## RNA helicase (ddx19b) in Xenopus tropicalis [Q6P887]

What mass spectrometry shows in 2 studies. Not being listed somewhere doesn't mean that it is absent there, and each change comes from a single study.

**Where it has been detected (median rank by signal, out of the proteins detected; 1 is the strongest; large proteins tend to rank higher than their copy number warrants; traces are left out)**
* toe tip with claw | rank 610 of 2100 (1 study)
* embryo | rank 590 of 1900 (1 study)
* toe tip | rank 1300 of 2300 (1 study)
* back skin | rank 1400 of 2100 (1 study)

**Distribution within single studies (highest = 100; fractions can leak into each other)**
* toe tip with claw 100, toe tip 19, back skin 16

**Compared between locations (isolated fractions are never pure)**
* clawed inner toe tips vs back skin — Xenopus tropicalis — 6.4-fold higher (n=3)